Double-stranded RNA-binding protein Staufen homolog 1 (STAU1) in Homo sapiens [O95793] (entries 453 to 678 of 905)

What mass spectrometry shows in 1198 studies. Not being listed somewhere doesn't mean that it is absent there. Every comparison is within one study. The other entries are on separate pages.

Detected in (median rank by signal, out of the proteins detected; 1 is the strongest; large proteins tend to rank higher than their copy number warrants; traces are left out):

• ovarian carcinoma [no. 1600 of 4400 (1 study)]
• MDA-MB-436 cells [no. 970 of 1600 (1 study)]
• myocardium [no. 1900 of 6000 (1 study)]
• 786-O cells [no. 1000 of 1900 (2 studies, 960 to 1100)]
• iPSC-derived myoblasts [no. 1800 of 5700 (1 study)]
• LPS141 cells [no. 2000 of 6600 (1 study)]
• soleus muscle [no. 1800 of 5800 (1 study)]
• cortical organoids [no. 1700 of 4900 (4 studies, 780 to 2000)]
• liver [no. 1700 of 4700 (18 studies, middle half 1500 to 2400)]
• cartilage chondrocytes [no. 1400 of 3100 (1 study)]
• iPSC-derived cardiomyocytes [no. 1700 of 4600 (8 studies, middle half 1400 to 1800)]
• A2780 cells [no. 1900 of 6100 (4 studies, 950 to 2500)]
• HSC-6 cells [no. 1400 of 3200 (1 study)]
• bone marrow reticulocytes [no. 1000 of 1700 (1 study)]
• epithelial cells [no. 1300 of 2900 (1 study)]
• SK-N-BE(2)-C cells [no. 1700 of 4700 (1 study)]
• C-33 A cells [no. 910 of 1400 (1 study)]
• cancer-associated fibroblasts [no. 2000 of 6700 (2 studies, 1500 to 2600)]
• glioblastoma tumor [no. 1400 of 3100 (1 study)]
• nasal epithelium ALI culture (Homo sapiens with Severe acute respiratory syndrome coronavirus 2) [no. 1600 of 4300 (1 study)]
• VCaP cells [no. 2000 of 6300 (2 studies, 1500 to 2400)]
• RPMI-8226 cells [no. 2000 of 6200 (2 studies, 1500 to 2400)]
• A549 cells (Homo sapiens with Human adenovirus C serotype 5) [no. 1900 of 5600 (1 study)]
• pancreatic tumor epithelium [no. 1400 of 3200 (1 study)]
• articular chondrocytes [no. 2100 of 7200 (1 study)]
• midbrain organoids [no. 1700 of 4400 (2 studies, 1100 to 2200)]
• WI-38 cells [no. 1300 of 2500 (1 study)]
• Kasumi-1 cells [no. 1700 of 4500 (3 studies, 1700 to 2100)]
• kidney [no. 1800 of 5200 (2 studies, 1600 to 2000)]
• primary hepatocytes [no. 1800 of 5400 (2 studies, 1800 to 1900)]
• cerebral organoids [no. 2000 of 6500 (6 studies, 1700 to 2900)]
• rectal cancer [no. 1600 of 4000 (1 study)]
• LP-1 cells [no. 2300 of 8100 (1 study)]
• ovarian tumor [no. 2200 of 7300 (3 studies, 1100 to 2500)]
• C3A cells [no. 1500 of 3400 (1 study)]
• HMEC-1 cells [no. 1500 of 3300 (1 study)]
• Ramos cells [no. 1900 of 5500 (4 studies, 1300 to 2600)]
• ventricular zone [no. 1300 of 2600 (1 study)]
• brainstem organoids [no. 1400 of 3000 (1 study)]
• SKM-1 cells [no. 2000 of 6000 (1 study)]
• patient-derived tumoroids [no. 2100 of 6600 (1 study)]
• stem cell-derived cardiomyocyte aggregates [no. 1600 of 4000 (1 study)]
• pancreatic islets [no. 1800 of 4700 (3 studies, 1400 to 3000)]
• JeKo-1 cells [no. 1900 of 5500 (1 study)]
• oocytes [no. 1100 of 1900 (1 study)]
• Tig120 fibroblasts [no. 1500 of 3500 (1 study)]
• 2-cell embryo [no. 2000 of 6100 (1 study)]
• heart left ventricle [no. 2100 of 6800 (2 studies, 2000 to 2300)]
• colorectal tumor [no. 1900 of 5100 (4 studies, 1400 to 2900)]
• nasal epithelium ALI culture [no. 1700 of 4300 (1 study)]
• head and neck squamous cell carcinoma tumor [no. 2500 of 9200 (1 study)]
• brain organoids (Homo sapiens with Oropouche virus) [no. 1900 of 5200 (1 study)]
• HMy2.C1R cells [no. 2300 of 7700 (1 study)]
• CHME3 cells [no. 1600 of 3800 (1 study)]
• OPM-2 cells [no. 2400 of 8100 (1 study)]
• iPSC-derived astrocytes [no. 2200 of 6800 (4 studies, 1400 to 2300)]
• anterior lens capsule [no. 1900 of 5500 (1 study)]
• enteroids [no. 2100 of 6300 (1 study)]
• endothelial cells [no. 1700 of 4300 (1 study)]
• choroid plexus organoids [no. 2100 of 6300 (1 study)]
• RERF-LC-KJ cells [no. 1500 of 3300 (1 study)]
• OCI-AML3 cells [no. 1700 of 4300 (3 studies, 1300 to 1900)]
• Huh7 xenograft tumor (Homo sapiens with Mus musculus) [no. 1800 of 4400 (1 study)]
• lung tumor [no. 1800 of 4700 (5 studies, 1600 to 4100)]
• skin [no. 1800 of 4700 (5 studies, 1700 to 2100)]
• KARPAS-45 cells [no. 1500 of 3400 (1 study)]
• LOUCY cells [no. 1600 of 3600 (1 study)]
• PEER cells [no. 1500 of 3400 (1 study)]
• esophagus [no. 2000 of 5800 (3 studies, 1800 to 2400)]
• SUP-T1 cells [no. 1500 of 3100 (1 study)]
• jejunal enterocytes [no. 2100 of 6200 (1 study)]
• ME-1 cells [no. 2000 of 5800 (1 study)]
• MOLT-16 cells [no. 1600 of 3400 (1 study)]
• neural stem cell spheroids [no. 1400 of 2600 (1 study)]
• SU-DIPGXIII cells [no. 1400 of 2600 (1 study)]
• hematopoietic stem cells [no. 1600 of 3500 (1 study)]
• BxPC-3 cells [no. 1600 of 3300 (3 studies, 660 to 1600)]
• bone marrow mesenchymal progenitor cells [no. 1600 of 3500 (1 study)]
• RS4;11 cells [no. 2100 of 5800 (1 study)]
• kidney organoids [no. 1700 of 3800 (2 studies, 1600 to 1800)]
• MV4-11 cells [no. 2200 of 6300 (6 studies, 1800 to 2400)]
• Huh7 cells (Homo sapiens with Dengue virus) [no. 1200 of 1800 (1 study)]
• microglia [no. 2300 of 7200 (1 study)]
• intestinal epithelial cell monolayers [no. 2000 of 5500 (1 study)]
• BT40 cells [no. 1900 of 4600 (1 study)]
• C1R cells [no. 1300 of 2200 (1 study)]
• H1688 cells [no. 1300 of 2200 (1 study)]
• liver sinusoidal endothelial cells [no. 2300 of 6800 (1 study)]
• HEL92.1.7 cells [no. 2100 of 5800 (1 study)]
• honeycomb cyst airway [no. 1600 of 3500 (1 study)]
• colon [no. 1800 of 4400 (5 studies, 820 to 2800)]
• HSB-2 cells [no. 1600 of 3300 (1 study)]
• OV81.2 cells [no. 2400 of 7200 (1 study)]
• melanoma [no. 2400 of 7300 (3 studies, 1700 to 2500)]
• liver metastasis [no. 2300 of 7000 (1 study)]
• Huh-7 Lunet cells [no. 1500 of 2700 (1 study)]
• mobilized peripheral blood CD34+ cells [no. 2600 of 8300 (1 study)]
• foreskin fibroblasts [no. 1500 of 3000 (3 studies, 970 to 1700)]
• IMR-90 cells [no. 2400 of 7500 (1 study)]
• TEX cells [no. 2300 of 6800 (1 study)]
• OMM2.3 cells [no. 1600 of 3300 (1 study)]
• leukemic stem/progenitor cells [no. 2500 of 7800 (1 study)]
• induced hepatocytes [no. 2200 of 5900 (1 study)]
• HFFF-TERT fibroblasts (Homo sapiens with human cytomegalovirus) [no. 2200 of 5800 (1 study)]
• THP-1 cells [no. 2200 of 5900 (13 studies, middle half 1700 to 2300)]
• THP-1 cells (Homo sapiens with Mycobacterium marinum) [no. 1600 of 3100 (1 study)]
• ML-2 cells [no. 2200 of 5800 (1 study)]
• U1 cells (Homo sapiens with Human immunodeficiency virus 1) [no. 2300 of 6400 (1 study)]
• NUGC-4 cells [no. 1400 of 2300 (1 study)]
• skeletal muscle myotubes [no. 1700 of 3400 (2 studies, 1100 to 2200)]
• cardiac fibroblasts [no. 1600 of 3200 (2 studies, 1500 to 1700)]
• cortical neurons [no. 1300 of 2200 (1 study)]
• CD34+ hematopoietic stem/progenitor cells [no. 2400 of 7000 (1 study)]
• SIG-M5 cells [no. 2200 of 5800 (1 study)]
• T cells [no. 1900 of 4400 (5 studies, 1200 to 2300)]
• ALL-SIL cells [no. 1700 of 3300 (1 study)]
• RMG-1 cells [no. 1500 of 2500 (1 study)]
• pancreatic duct-like organoids [no. 2100 of 5200 (2 studies, 1300 to 2900)]
• Huh7 cells (Homo sapiens with Zika virus) [no. 1300 of 1800 (1 study)]
• kidney cortex [no. 2300 of 6200 (1 study)]
• HPB-ALL cells [no. 1700 of 3200 (1 study)]
• MOLM-13 cells [no. 2300 of 5800 (3 studies, 1000 to 2900)]
• MM.1S cells [no. 2300 of 5900 (7 studies, 1600 to 3200)]
• iPSC-derived macrophages [no. 2200 of 5300 (3 studies, 1900 to 3600)]
• myotubes [no. 1800 of 3700 (2 studies, 1600 to 2000)]
• HFF-1 cells (Homo sapiens with Monkeypox virus) [no. 1600 of 3000 (1 study)]
• intestinal organoid monolayers (Homo sapiens with microbial community) [no. 2400 of 6300 (1 study)]
• bone marrow plasma cells [no. 2100 of 4900 (2 studies, 1900 to 2300)]
• KBM-7 cells [no. 2600 of 7500 (1 study)]
• NUGC cells [no. 1400 of 2200 (1 study)]
• B cells [no. 2100 of 4900 (2 studies, 1500 to 2700)]
• H1792 cells [no. 1600 of 2900 (1 study)]
• endometrium [no. 1900 of 4000 (1 study)]
• HL-60 cells [no. 2300 of 5500 (4 studies, 1100 to 3300)]
• AMO-1 cells [no. 1600 of 2600 (1 study)]
• activated CD4+ T cells [no. 1800 of 3400 (1 study)]
• NLF cells [no. 1800 of 3600 (1 study)]
• adipocytes [no. 1700 of 3000 (1 study)]
• monocyte-derived macrophages [no. 2400 of 5700 (6 studies, 2100 to 3900)]
• jejunal enteroids [no. 2600 of 6700 (1 study)]
• motor cortex [no. 1700 of 3000 (1 study)]
• exocrine pancreas parenchyma [no. 1600 of 2500 (1 study)]
• intrahepatic cholangiocarcinoma cell lines [no. 1600 of 2700 (1 study)]
• QH cells [no. 1900 of 3500 (1 study)]
• PLB-985 cells [no. 2400 of 5900 (1 study)]
• colon organoids [no. 1800 of 3300 (3 studies, 1500 to 2200)]
• CaOV3 cells [no. 2300 of 5000 (1 study)]
• olfactory neuroepithelial cells [no. 1700 of 2900 (1 study)]
• hepatocytes [no. 1900 of 3500 (7 studies, 1400 to 2400)]
• MKL-1 cells (Homo sapiens with Merkel cell polyomavirus) [no. 2000 of 3900 (1 study)]
• RH36 cells [no. 2100 of 4300 (1 study)]
• THP-1 macrophages [no. 2300 of 4900 (7 studies, 1100 to 2700)]
• melanoma tumor [no. 1700 of 2700 (1 study)]
• cytotrophoblast progenitor cells [no. 1800 of 2900 (1 study)]
• EOL-1 cells [no. 2500 of 5900 (1 study)]
• tonsil [no. 2300 of 5000 (1 study)]
• small airway [no. 1700 of 2600 (1 study)]
• jejunal mucosa [no. 2700 of 6400 (1 study)]
• colon goblet cells [no. 2700 of 6800 (1 study)]
• mesangial cells [no. 2800 of 6800 (1 study)]
• epithelium overlying fibroblastic foci [no. 1700 of 2500 (1 study)]
• iPSC-derived podocytes [no. 1900 of 3400 (1 study)]
• SF188 cells [no. 1800 of 2800 (1 study)]
• OCI-AML2 cells [no. 2400 of 5200 (2 studies, 2200 to 2700)]
• 3D bone model [no. 2000 of 3300 (1 study)]
• CD8+ CAR-T cells [no. 2700 of 6400 (1 study)]
• OCI-AML5 cells [no. 2600 of 5900 (1 study)]
• NBL-S cells [no. 2100 of 3900 (1 study)]
• CD4+CCR6+ T cells [no. 2400 of 5000 (1 study)]
• mature monocyte-derived dendritic cells [no. 2100 of 3800 (1 study)]
• CHLA-266 cells [no. 1800 of 2700 (1 study)]
• MUTZ-3 cells [no. 2200 of 4200 (1 study)]
• adrenal gland [no. 2900 of 6900 (2 studies, 2600 to 3100)]
• pancreatic ductal adenocarcinoma xenograft (Homo sapiens with Mus musculus) [no. 1800 of 2800 (1 study)]
• epidermis of skin equivalent [no. 2100 of 3700 (1 study)]
• ileum [no. 2100 of 3500 (1 study)]
• patient-derived glioblastoma cells [no. 2200 of 4100 (1 study)]
• cardiac organoids [no. 2500 of 5200 (2 studies, 2000 to 3100)]
• exocrine pancreas [no. 2700 of 5800 (2 studies, 2400 to 2900)]
• iPSC-derived microglia [no. 2900 of 6700 (2 studies, 1700 to 4000)]
• SGBS preadipocytes [no. 1800 of 2600 (1 study)]
• bronchoalveolar lavage fluid [no. 2400 of 4600 (1 study)]
• interventricular septum [no. 2600 of 5400 (1 study)]
• craniopharyngioma [no. 2100 of 3600 (1 study)]
• left ventricle [no. 2500 of 5000 (5 studies, 2300 to 3700)]
• thyroid gland [no. 2300 of 4100 (2 studies)]
• iPSC-derived midbrain dopaminergic neurons [no. 3000 of 6800 (2 studies, 2800 to 3100)]
• hepatocyte spheroids [no. 2100 of 3400 (2 studies, 1900 to 2300)]
• IMR-32 cells [no. 2000 of 3200 (1 study)]
• breast [no. 2900 of 6600 (2 studies, 1300 to 4500)]
• placenta barrier model [no. 3000 of 7000 (1 study)]
• limbal epithelial stem cells [no. 2300 of 4100 (1 study)]
• colon mucosa [no. 2400 of 4600 (2 studies, 2300 to 2600)]
• prostate cancer organoids [no. 3000 of 7100 (1 study)]
• monocyte-derived mature dendritic cells (Homo sapiens with Human alphaherpesvirus 2) [no. 2300 of 3900 (1 study)]
• frontal lobe [no. 2000 of 3000 (1 study)]
• acute myeloid leukemia cells [no. 2400 of 4300 (1 study)]
• AML cells [no. 2800 of 5800 (4 studies, 1400 to 3200)]
• monocyte-derived mature dendritic cells [no. 2300 of 3900 (1 study)]
• monocytes [no. 2000 of 3000 (1 study)]
• heart [no. 2400 of 4400 (3 studies, 1400 to 3000)]
• diffuse intrinsic pontine glioma cells [no. 2100 of 3300 (1 study)]
• KMS-34 cells [no. 2500 of 4700 (1 study)]
• CD8+ T cells [no. 2000 of 2900 (1 study)]
• induced regulatory T cells [no. 2200 of 3500 (1 study)]
• SCC-25 cells [no. 2100 of 3300 (1 study)]
• CA1 region of hippocampus [no. 2800 of 5300 (1 study)]
• bone marrow stromal stem cells [no. 2300 of 3700 (1 study)]
• vertebra [no. 2900 of 5700 (1 study)]
• HEK293T cells (Homo sapiens with Severe acute respiratory syndrome coronavirus 2) [no. 2800 of 5200 (1 study)]
• pancreatic stroma [no. 2800 of 5300 (1 study)]
• right atrium [no. 2900 of 5200 (2 studies, 2700 to 3000)]
• MEG-01 cells [no. 3400 of 7300 (2 studies, 2800 to 3900)]
• hippocampal graft (Homo sapiens with Mus musculus) [no. 3500 of 7600 (1 study)]
• skin tumor [no. 3200 of 6500 (1 study)]
• synovial membrane [no. 3400 of 7000 (1 study)]
• SeAx cells [no. 2400 of 3500 (1 study)]
• peripheral blood leukemia cells [no. 3000 of 5600 (3 studies, 3000 to 3200)]
• kidney tubules [no. 2800 of 5000 (1 study)]
• temporal cortex [no. 3000 of 5300 (1 study)]
• left atrium [no. 3000 of 5300 (1 study)]
• HFF cells infected with parasites (Toxoplasma gondii with Homo sapiens) [no. 2600 of 4000 (1 study)]
• THP-1 cells (Homo sapiens with Semliki Forest virus) [no. 3000 of 4900 (1 study)]
• high-grade glioma [no. 2900 of 4600 (1 study)]
• brain [no. 3200 of 5700 (2 studies, 2500 to 3800)]
• mature monocyte-derived dendritic cells (Homo sapiens with human herpesvirus 1) [no. 2600 of 3800 (1 study)]